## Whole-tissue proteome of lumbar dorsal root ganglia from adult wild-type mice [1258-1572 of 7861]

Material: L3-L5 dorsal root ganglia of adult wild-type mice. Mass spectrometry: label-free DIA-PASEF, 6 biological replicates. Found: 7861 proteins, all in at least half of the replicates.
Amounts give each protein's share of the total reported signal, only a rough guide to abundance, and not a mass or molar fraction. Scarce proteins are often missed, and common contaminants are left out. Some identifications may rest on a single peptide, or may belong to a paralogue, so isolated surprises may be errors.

  Ncln [Q8VCM8] | 150 ppm
  Mat2b [Q99LB6] | 150 ppm
  Ndufa2 [Q9CQ75] | 150 ppm
  Fermt2 [Q8CIB5] | 150 ppm
  Usp7 [Q6A4J8] | 150 ppm
  Synj1 [Q8CHC4] | 150 ppm
  Vcpip1 [Q8CDG3] | 150 ppm
  Eef1akmt1 [Q9CY45] | 150 ppm
  Rexo2 [Q9D8S4] | 150 ppm
  Eif2s2 [Q99L45] | 150 ppm
  Dffa [O54786] | 150 ppm
  Nup98 [Q6PFD9] | 150 ppm
  Trim2 [Q9ESN6] | 150 ppm
  Gpd2 [Q64521] | 150 ppm
  Cops5 [O35864] | 150 ppm
  Idi1 [P58044] | 150 ppm
  Ktn1 [Q61595] | 150 ppm
  Fnbp1 [Q80TY0] | 150 ppm
  Hck [P08103] | 150 ppm
  Nup107 [Q8BH74] | 150 ppm
  Ptbp2 [Q91Z31] | 150 ppm
  Rnps1 [Q99M28] | 150 ppm
  Mtarc2 [Q922Q1] | 150 ppm
  Spr [Q64105] | 150 ppm
  Lrpap1 [P55302] | 150 ppm
  Ostc [Q78XF5] | 150 ppm
  Prkaca/Prkacb [P05132] | 150 ppm
  Rab13/Rab3a/Rab3b/… [Q9DD03] | 150 ppm
  Gmps [Q3THK7] | 150 ppm
  Myo5a [Q99104] | 150 ppm
  Slc7a5 [Q9Z127] | 150 ppm
  Tars3 [Q8BLY2] | 150 ppm
  Plcb3 [P51432] | 150 ppm
  Mical1 [Q8VDP3] | 150 ppm
  Gps1 [Q99LD4] | 150 ppm
  Ptbp1/Ptbp3 [P17225] | 150 ppm
  Iqgap1 [Q9JKF1] | 150 ppm
  Erh [P84089] | 140 ppm
  Sec31a [Q3UPL0] | 140 ppm
  Me2 [Q99KE1] | 140 ppm
  Acsl4 [Q9QUJ7] | 140 ppm
  Ruvbl1 [P60122] | 140 ppm
  Emc1 [Q8C7X2] | 140 ppm
  Pdap1 [Q3UHX2] | 140 ppm
  Cnot1 [Q6ZQ08] | 140 ppm
  Setd3 [Q91WC0] | 140 ppm
  Sh3glb2 [Q8R3V5] | 140 ppm
  Txndc17 [Q9CQM5] | 140 ppm
  Hdhd2 [Q3UGR5] | 140 ppm
  Cyfip1/Cyfip2 [Q7TMB8] | 140 ppm
  Tmem33 [Q9CR67] | 140 ppm
  Atp6v0d1 [P51863] | 140 ppm
  Naxe [Q8K4Z3] | 140 ppm
  Ankfy1 [Q810B6] | 140 ppm
  Fxr2 [Q9WVR4] | 140 ppm
  Ppme1 [Q8BVQ5] | 140 ppm
  Emc3 [Q99KI3] | 140 ppm
  Letm1 [Q9Z2I0] | 140 ppm
  Ergic1 [Q9DC16] | 140 ppm
  Coro1b [Q9WUM3] | 140 ppm
  Pepd [Q11136] | 140 ppm
  Get3 [O54984] | 140 ppm
  Brox [Q8K2Q7] | 140 ppm
  Tln2 [Q71LX4] | 140 ppm
  Ppm1a/Ppm1b [P49443] | 140 ppm
  Sh3gl1/Sh3gl2 [Q62419] | 140 ppm
  Pspc1 [Q8R326] | 140 ppm
  Ppa2 [Q91VM9] | 140 ppm
  Sec23a [Q01405] | 140 ppm
  Acot1/Acot2 [O55137] | 140 ppm
  Atp6v1g1 [Q9CR51] | 140 ppm
  Huwe1 [Q7TMY8] | 140 ppm
  Cab39l [Q9DB16] | 140 ppm
  Ckap5 [A2AGT5] | 140 ppm
  Syp [Q62277] | 140 ppm
  Rab4b [Q91ZR1] | 140 ppm
  Syngr3 [Q8R191] | 140 ppm
  Lbr [Q3U9G9] | 140 ppm
  Hsdl2 [Q2TPA8] | 140 ppm
  Sgtb [Q8VD33] | 140 ppm
  Nudt3 [Q9JI46] | 140 ppm
  Clic4 [Q9QYB1] | 140 ppm
  Aldh7a1 [Q9DBF1] | 140 ppm
  Tcea1 [P10711] | 140 ppm
  Ufd1 [P70362] | 140 ppm
  Ssr3 [Q9DCF9] | 140 ppm
  Tmem205 [Q91XE8] | 140 ppm
  Ranbp1 [P34022] | 140 ppm
  Dctn4 [Q8CBY8] | 140 ppm
  Emc2 [Q9CRD2] | 140 ppm
  Ivd [Q9JHI5] | 140 ppm
  Csnk2a1 [Q60737] | 140 ppm
  Gsta4 [P24472] | 140 ppm
  Clgn [P52194] | 140 ppm
  Tm9sf2 [P58021] | 140 ppm
  Dpp7 [Q9ET22] | 140 ppm
  Cpt1a [P97742] | 140 ppm
  Gsk3b [Q9WV60] | 140 ppm
  Chmp3 [Q9CQ10] | 140 ppm
  Cntf [P51642] | 140 ppm
  Slc27a4 [Q91VE0] | 140 ppm
  Copg2 [Q9QXK3] | 140 ppm
  Gpx4 [O70325] | 140 ppm
  Psmd14 [O35593] | 140 ppm
  Rad23a/Rad23b [P54726] | 140 ppm
  Pdxk [Q8K183] | 140 ppm
  Stoml2 [Q99JB2] | 140 ppm
  Itgb3 [O54890] | 140 ppm
  Rdx [P26043] | 140 ppm
  Ehd3 [Q9QXY6] | 140 ppm
  Oxr1 [Q4KMM3] | 140 ppm
  Slc4a1 [P04919] | 140 ppm
  Fech [P22315] | 140 ppm
  Syne1 [Q6ZWR6] | 140 ppm
  Myo18a [Q9JMH9] | 140 ppm
  H2-D1 | 140 ppm
  Cct6b [Q61390] | 140 ppm
  Fmr1 [P35922] | 140 ppm
  Arf1/Arf3 [P84078] | 140 ppm
  Arpc3 [Q9JM76] | 140 ppm
  Stt3a [P46978] | 130 ppm
  Ttn [A2ASS6] | 130 ppm
  Fam234a [Q8C0Z1] | 130 ppm
  Mprip [P97434] | 130 ppm
  Baz1b [Q9Z277] | 130 ppm
  Slc27a1 [Q60714] | 130 ppm
  Dazap1 [Q9JII5] | 130 ppm
  Eif4b [Q8BGD9] | 130 ppm
  Rbm3 [O89086] | 130 ppm
  Lims1 [Q99JW4] | 130 ppm
  Ccdc47 [Q9D024] | 130 ppm
  Hdgfl3 [Q9JMG7] | 130 ppm
  Anxa11 [P97384] | 130 ppm
  Mbnl1 [Q9JKP5] | 130 ppm
  Tomm40 [Q9QYA2] | 130 ppm
  Kif5c [P28738] | 130 ppm
  Vamp1 [Q62442] | 130 ppm
  Sgpl1 [Q8R0X7] | 130 ppm
  Eif3d [O70194] | 130 ppm
  Sf3b3 [Q921M3] | 130 ppm
  Cul4b [A2A432] | 130 ppm
  Pcp4 [P63054] | 130 ppm
  Ctnnd1 [P30999] | 130 ppm
  Add2 [Q9QYB8] | 130 ppm
  Nans [Q99J77] | 130 ppm
  Ccdc93 [Q7TQK5] | 130 ppm
  Akr1e2 [Q9DCT1] | 130 ppm
  Usp9x [P70398] | 130 ppm
  Txndc5 [Q91W90] | 130 ppm
  Marcksl1 [P28667] | 130 ppm
  Magt1 [Q9CQY5] | 130 ppm
  Acads [Q07417] | 130 ppm
  Letmd1 [Q924L1] | 130 ppm
  Pls1/Pls3 [Q3V0K9] | 130 ppm
  Uba2 [Q9Z1F9] | 130 ppm
  Sgcb [P82349] | 130 ppm
  Aspn [Q99MQ4] | 130 ppm
  Stx1b [P61264] | 130 ppm
  Ampd2 [Q9DBT5] | 130 ppm
  Atox1 [O08997] | 130 ppm
  Rgs7 [O54829] | 130 ppm
  Ubr4 [A2AN08] | 130 ppm
  Ppid [Q9CR16] | 130 ppm
  Acot9 [Q9R0X4] | 130 ppm
  Abce1 [P61222] | 130 ppm
  Ppp2r2a [Q6P1F6] | 130 ppm
  Tlcd3b [Q7TNV1] | 130 ppm
  Mgst3 [Q9CPU4] | 130 ppm
  Gna13 [P27601] | 130 ppm
  Sacs [Q9JLC8] | 130 ppm
  Slc25a20 [Q9Z2Z6] | 130 ppm
  Mcts1 [Q9DB27] | 130 ppm
  Cplx1 [P63040] | 130 ppm
  Ndufb2 [Q9CPU2] | 130 ppm
  Aimp2 [Q8R010] | 130 ppm
  Ilf2 [Q9CXY6] | 130 ppm
  Snrpa [Q62189] | 130 ppm
  Dnpep [Q9Z2W0] | 130 ppm
  Trnt1 [Q8K1J6] | 130 ppm
  Coro7 [Q9D2V7] | 130 ppm
  Itih2 [Q61703] | 130 ppm
  Cops4 [O88544] | 130 ppm
  Ociad1 [Q9CRD0] | 130 ppm
  Atad1 [Q9D5T0] | 130 ppm
  Psmd7 [P26516] | 130 ppm
  RtcA [Q9D7H3] | 130 ppm
  Mfn1 [Q811U4] | 130 ppm
  Mesd [Q9ERE7] | 130 ppm
  Ndufa6 [Q9CQZ5] | 130 ppm
  G6pdx [Q00612] | 130 ppm
  Tmem43 [Q9DBS1] | 130 ppm
  Elob [P62869] | 130 ppm
  Macrod1 [Q922B1] | 130 ppm
  Myh14 [Q6URW6] | 130 ppm
  Slc6a3 [Q61327] | 130 ppm
  Rida [P52760] | 130 ppm
  Epb41/Epb41l3 [P48193] | 130 ppm
  Clu [Q06890] | 130 ppm
  Hspb8 [Q9JK92] | 130 ppm
  Arl2 [Q9D0J4] | 130 ppm
  Nup155 [Q99P88] | 130 ppm
  Septin5 [Q9Z2Q6] | 130 ppm
  Cdh1 [P09803] | 130 ppm
  Cyria/Cyrib [Q8BHZ0] | 130 ppm
  Mmut [P16332] | 130 ppm
  Xpo1 [Q6P5F9] | 130 ppm
  Golga4 [Q91VW5] | 130 ppm
  Prkar2b [P31324] | 130 ppm
  Snrpd1 [P62315] | 120 ppm
  Nudt21 [Q9CQF3] | 120 ppm
  Pdlim4 [P70271] | 120 ppm
  Prune2 [Q52KR3] | 120 ppm
  Prnp [P04925] | 120 ppm
  Lman1 [Q9D0F3] | 120 ppm
  Niban1 [Q3UW53] | 120 ppm
  Sord [Q64442] | 120 ppm
  Rab4a [P56371] | 120 ppm
  Fam169a [Q5XG69] | 120 ppm
  Bag3 [Q9JLV1] | 120 ppm
  Rab35 [Q6PHN9] | 120 ppm
  Sptb/Sptbn1 [P15508] | 120 ppm
  Clasp1 [Q80TV8] | 120 ppm
  Rangap1 [P46061] | 120 ppm
  Cmtm5 [Q9D6G9] | 120 ppm
  Eif4a3 [Q91VC3] | 120 ppm
  Galk2 [Q68FH4] | 120 ppm
  Ccdc92 [Q8VDN4] | 120 ppm
  Dpysl4 [O35098] | 120 ppm
  Islr [Q6GU68] | 120 ppm
  Lama5 [Q61001] | 120 ppm
  Arhgap26 [Q6ZQ82] | 120 ppm
  Fmo1 [P50285] | 120 ppm
  Prune1 [Q8BIW1] | 120 ppm
  Cst3 [P21460] | 120 ppm
  Trim36 [Q80WG7] | 120 ppm
  Sarnp [Q9D1J3] | 120 ppm
  Ptgds [O09114] | 120 ppm
  Fgf13 [P70377] | 120 ppm
  Dpp3 [Q99KK7] | 120 ppm
  Bcat1 [P24288] | 120 ppm
  Srp68 [Q8BMA6] | 120 ppm
  Plg [P20918] | 120 ppm
  Limch1 [Q3UH68] | 120 ppm
  Rbbp4/Rbbp7 [Q60972] | 120 ppm
  Lrrn1 [Q61809] | 120 ppm
  Aldh3a2 [P47740] | 120 ppm
  Ap1m1 [P35585] | 120 ppm
  Cep170 [Q6A065] | 120 ppm
  Tsn [Q62348] | 120 ppm
  Ndufa5 [Q9CPP6] | 120 ppm
  Aldh4a1 [Q8CHT0] | 120 ppm
  Eea1 [Q8BL66] | 120 ppm
  Pacsin2 [Q9WVE8] | 120 ppm
  Sgce [O70258] | 120 ppm
  Nampt [Q99KQ4] | 120 ppm
  Sae1 [Q9R1T2] | 120 ppm
  Dmxl2 [Q8BPN8] | 120 ppm
  Paics [Q9DCL9] | 120 ppm
  Ech1 [O35459] | 120 ppm
  Polr2g [P62488] | 120 ppm
  Nploc4 [P60670] | 120 ppm
  Ctbp1/Ctbp2 [O88712] | 120 ppm
  Por [P37040] | 120 ppm
  Serpina1c/Serpina1d/Serpina1e [Q00896] | 120 ppm
  Sorbs2 [Q3UTJ2] | 120 ppm
  Sdcbp [O08992] | 120 ppm
  Mogs [Q80UM7] | 120 ppm
  Gc [P21614] | 120 ppm
  Prkg1 [P0C605] | 120 ppm
  Cd151 [O35566] | 120 ppm
  Necap1 [Q9CR95] | 120 ppm
  Psme2 [P97372] | 120 ppm
  Smap1 [Q91VZ6] | 120 ppm
  Hibch [Q8QZS1] | 120 ppm
  Adrm1 [Q9JKV1] | 120 ppm
  Ass1 [P16460] | 120 ppm
  Atp6v1d [P57746] | 120 ppm
  Tnr [Q8BYI9] | 120 ppm
  Cd34 [Q64314] | 120 ppm
  Mtnd5 [P03921] | 120 ppm
  Rcc2 [Q8BK67] | 120 ppm
  Nt5c3a [Q9D020] | 120 ppm
  Dynlt3 [P56387] | 120 ppm
  Dnaja2 [Q9QYJ0] | 120 ppm
  Cr1l [Q64735] | 120 ppm
  Acsl6 [Q91WC3] | 120 ppm
  Abhd16a [Q9Z1Q2] | 120 ppm
  Ndufa7 [Q9Z1P6] | 120 ppm
  Gng2 [P63213] | 120 ppm
  Pck2 [Q8BH04] | 120 ppm
  Tbl2 [Q9R099] | 120 ppm
  Psmc4 [P54775] | 120 ppm
  Fads1 [Q920L1] | 120 ppm
  Tppp [Q7TQD2] | 120 ppm
  Rab21 [P35282] | 120 ppm
  Abcb1a [P21447] | 120 ppm
  Rraga/Rragb [Q80X95] | 120 ppm
  Bzw1 [Q9CQC6] | 120 ppm
  Hgs [Q99LI8] | 110 ppm
  Gna11 [P21278] | 110 ppm
  Lin7c [O88952] | 110 ppm
  Gsr [P47791] | 110 ppm
  Ppp2r5b [Q6PD28] | 110 ppm
  Prkar2a [P12367] | 110 ppm
  Pdcd10 [Q8VE70] | 110 ppm
  Atp5mk [Q78IK2] | 110 ppm
  Snap91 [Q61548] | 110 ppm
  Ebp [P70245] | 110 ppm
  Cbx1 [P83917] | 110 ppm
  Cers2 [Q924Z4] | 110 ppm
  Rcn1 [Q05186] | 110 ppm
  Rragc [Q99K70] | 110 ppm
  Golph3 [Q9CRA5] | 110 ppm
  Tbc1d17 [Q8BYH7] | 110 ppm
  Exoc1 [Q8R3S6] | 110 ppm